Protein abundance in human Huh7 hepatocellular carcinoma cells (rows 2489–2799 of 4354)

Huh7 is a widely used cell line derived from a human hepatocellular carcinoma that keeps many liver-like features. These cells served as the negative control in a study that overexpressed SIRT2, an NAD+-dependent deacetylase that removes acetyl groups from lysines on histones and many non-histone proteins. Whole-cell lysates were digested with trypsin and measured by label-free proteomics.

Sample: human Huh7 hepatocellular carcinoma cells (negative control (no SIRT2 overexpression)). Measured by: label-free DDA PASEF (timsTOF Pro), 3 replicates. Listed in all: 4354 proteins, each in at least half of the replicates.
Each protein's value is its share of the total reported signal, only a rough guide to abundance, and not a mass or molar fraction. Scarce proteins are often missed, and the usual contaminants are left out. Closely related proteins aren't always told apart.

NELFB: 56 ppm; AIP: 56 ppm; NSUN5: 56 ppm; GNPNAT1: 56 ppm; NDC1: 56 ppm; PPP1R12A: 56 ppm; EEPD1: 56 ppm; ATP13A1: 56 ppm; GNB4: 56 ppm.
PAM16: 56 ppm; RANBP3: 55 ppm; ABCC4: 55 ppm; RAB23: 55 ppm; XAB2: 55 ppm; WDR55: 55 ppm; UBAP2L: 55 ppm; CTSL: 55 ppm; CFAP20: 55 ppm.
PARD6B: 55 ppm; PGM2: 55 ppm; COPS6: 55 ppm; TMEM65: 55 ppm; ANO10: 55 ppm; DCUN1D1: 55 ppm; SUGP2: 55 ppm; MAN1B1: 55 ppm; RIOX2: 55 ppm.
ABHD11: 55 ppm; HUWE1: 55 ppm; TRIP12: 55 ppm; AIFM2: 55 ppm; ATAD2: 55 ppm; SMNDC1: 55 ppm; SDCBP: 55 ppm; ITPR3: 55 ppm; TMTC3: 55 ppm.
ARMC1: 54 ppm; POLRMT: 54 ppm; MSH2: 54 ppm; RAB27A: 54 ppm; RHPN2: 54 ppm; RNASET2: 54 ppm; UBA3: 54 ppm; DDX49: 54 ppm; SLC25A12: 54 ppm.
TUBG1: 54 ppm; BPHL: 54 ppm; GRB2: 54 ppm; SUZ12: 54 ppm; XPNPEP1: 54 ppm; LAMA5: 54 ppm; PPP1R10: 54 ppm; POLR2I: 54 ppm; ZFPL1: 54 ppm.
GOLGA3: 54 ppm, seen in 2 of 3; H6PD: 54 ppm; DPAGT1: 54 ppm, seen in 2 of 3; TBCE: 54 ppm; PCCA: 54 ppm; GLE1: 54 ppm; NHERF2: 54 ppm; ALG12: 54 ppm; ANLN: 54 ppm.
SMS: 54 ppm; GLMN: 53 ppm; LYPLA2: 53 ppm; UBA6: 53 ppm; NOL10: 53 ppm; MAGED2: 53 ppm; ATP6V1G1: 53 ppm; PIP4P1: 53 ppm; GPS1: 53 ppm.
GTF2F2: 53 ppm; CBX8: 53 ppm; PPP2R5D: 53 ppm; FAM8A1: 53 ppm; PRKCI: 53 ppm; MTCL1: 53 ppm; POLR2G: 53 ppm; KIAA2013: 53 ppm; BCL2L13: 53 ppm.
LONP2: 53 ppm; SIL1: 53 ppm; OGFOD1: 53 ppm; PDSS2: 53 ppm; XPO7: 53 ppm; KDSR: 53 ppm; SPTBN4: 52 ppm; HSPBP1: 52 ppm; SNX4: 52 ppm.
MIA2: 52 ppm; GGCX: 52 ppm; ADK: 52 ppm; UNC45A: 52 ppm; FAM50A: 52 ppm; ACOT8: 52 ppm; VPS45: 52 ppm; SAMHD1: 52 ppm; SRSF4: 52 ppm.
ELAC2: 52 ppm; KIFBP: 52 ppm; RIF1: 52 ppm; BCL2L1: 52 ppm; PMVK: 52 ppm; COASY: 52 ppm; ECT2: 51 ppm; PPP4R3A: 51 ppm; RBM19: 51 ppm.
WDFY1: 51 ppm; IDI1: 51 ppm; EDC4: 51 ppm; GCLC: 51 ppm; BCS1L: 51 ppm; LNPK: 51 ppm; MACROD1: 51 ppm; POGLUT2: 51 ppm; BRD4: 51 ppm.
OGA: 51 ppm; PPP1R7: 51 ppm; FTL: 51 ppm; PDP1: 51 ppm; IWS1: 51 ppm; GNL2: 51 ppm; ZW10: 51 ppm; CENPB: 51 ppm; MAP2K2: 50 ppm.
VPS25: 50 ppm; ZNRD2: 50 ppm; HSD17B7: 50 ppm; CTBS: 50 ppm; BCKDHA: 50 ppm; ISYNA1: 50 ppm; UMPS: 50 ppm; TMEM120A: 50 ppm; ACAD8: 50 ppm.
HK2: 50 ppm; NGDN: 50 ppm; FKBP15: 50 ppm, seen in 2 of 3; SRPK1: 50 ppm; TMEM256: 50 ppm; PLPBP: 50 ppm; PEX16: 50 ppm; HSPA14: 50 ppm; EEIG2: 50 ppm.
DNMT1: 50 ppm; ATP6V1C1: 50 ppm; MRPL33: 50 ppm; PDLIM5: 50 ppm; PLBD1: 50 ppm; HEATR5B: 50 ppm; FNBP1L: 50 ppm; ADNP: 49 ppm; OXSR1: 49 ppm.
UBFD1: 49 ppm; GNPAT: 49 ppm; UTP11: 49 ppm; RPP38: 49 ppm; MT-CYB: 49 ppm; UQCC4: 49 ppm; ITGB5: 49 ppm; EEF1A2: 49 ppm; ODR4: 49 ppm.
NUDT1: 49 ppm; POGZ: 49 ppm; PACSIN3: 49 ppm; ITPR2: 49 ppm; CASP8: 49 ppm; ZNF384: 49 ppm; MAFK: 49 ppm; DDX43: 49 ppm; COPS7A: 49 ppm.
GCH1: 49 ppm; NAPG: 49 ppm; ABCD1: 49 ppm; MIGA1: 49 ppm; GTF2H4: 49 ppm; CRKL: 49 ppm; TEFM: 49 ppm; AGPAT3: 49 ppm; PNPO: 49 ppm.
ABHD12: 49 ppm; NOP53: 49 ppm; LRRC1: 49 ppm; EPB41L5: 49 ppm; HNF4A: 49 ppm; TDP2: 49 ppm; CDC73: 49 ppm; NOP9: 48 ppm; LGMN: 48 ppm.
GNL3L: 48 ppm; ELP1: 48 ppm; APOL2: 48 ppm; TMEM87A: 48 ppm; RPS19BP1: 48 ppm; LLPH: 48 ppm; CLU: 48 ppm; SUPT4H1: 48 ppm; BNIP1: 48 ppm.
CARS2: 48 ppm; ATP6V1H: 48 ppm; UTP25: 48 ppm; MRPL58: 48 ppm; ISY1: 48 ppm; TIMM22: 48 ppm, seen in 2 of 3; TRIM27: 48 ppm; PHC2: 48 ppm; PTRHD1: 48 ppm.
CWC22: 48 ppm; DIMT1: 48 ppm; PDCL3: 48 ppm; SAA4: 48 ppm; NIPSNAP3A: 47 ppm; ZPR1: 47 ppm; COPS5: 47 ppm; RAB12: 47 ppm; AKR7A2: 47 ppm.
CIAO1: 47 ppm; DNAAF5: 47 ppm; GPAT4: 47 ppm; CSNK1D: 47 ppm; SUOX: 47 ppm; GGCT: 47 ppm; FKBP11: 47 ppm; HSPG2: 47 ppm; CDC40: 47 ppm.
SCRIB: 47 ppm; ZMYM1: 47 ppm, seen in 2 of 3; PPIL4: 47 ppm; SLC35E1: 47 ppm; RAB24: 47 ppm; GOPC: 47 ppm; ITGB4: 47 ppm; TFCP2: 46 ppm; IGSF3: 46 ppm.
PRKACB: 46 ppm; MMAA: 46 ppm; TOR1B: 46 ppm; ADGRL2: 46 ppm; AGA: 46 ppm; RPP30: 46 ppm; TTN: 46 ppm; FANCD2: 46 ppm; AK1: 46 ppm.
NCBP3: 46 ppm; ABHD14B: 46 ppm; SLC12A7: 46 ppm; MXRA7: 46 ppm; CALD1: 46 ppm; RAD21: 46 ppm; H1-10: 46 ppm; CHMP6: 46 ppm; SLC19A3: 46 ppm.
INTS3: 46 ppm; HEATR3: 46 ppm; ARMC10: 46 ppm; PSIP1: 45 ppm; LSG1: 45 ppm; NIF3L1: 45 ppm; RSF1: 45 ppm; TMEM192: 45 ppm; NXT1: 45 ppm.
LYRM7: 45 ppm; RRAGA: 45 ppm; PIP4K2C: 45 ppm; TATDN1: 45 ppm; YLPM1: 45 ppm; NBAS: 45 ppm; MCFD2: 45 ppm; MAD1L1: 45 ppm; BASP1: 45 ppm.
BAX: 45 ppm; REXO4: 45 ppm; C1GALT1C1: 45 ppm; NDUFAF1: 45 ppm; PRKAG1: 45 ppm; CAPN2: 45 ppm; FKBP5: 45 ppm; ARHGEF18: 45 ppm; THUMPD1: 45 ppm.
PPP2R5C: 45 ppm; RHOF: 45 ppm; ARIH1: 45 ppm; CRK: 45 ppm; RAD18: 44 ppm; CTCF: 44 ppm; AP3D1: 44 ppm; PPP6C: 44 ppm; IPO9: 44 ppm.
SPG21: 44 ppm; RDH13: 44 ppm; LIN7C: 44 ppm; FASTKD2: 44 ppm; RMC1: 44 ppm; NUP62: 44 ppm; GJB1: 44 ppm; NCKAP1: 44 ppm; DNAJC1: 44 ppm.
TRMT6: 44 ppm; FTH1: 44 ppm; SEPTIN10: 44 ppm; SMN1: 44 ppm; MTF2: 44 ppm; MAN2A1: 44 ppm; ARHGAP1: 44 ppm; MCMBP: 44 ppm; PTPN2: 44 ppm.
GALE: 44 ppm; MICU1: 44 ppm; ATP2C1: 44 ppm; UBQLN2: 44 ppm; CDC27: 43 ppm.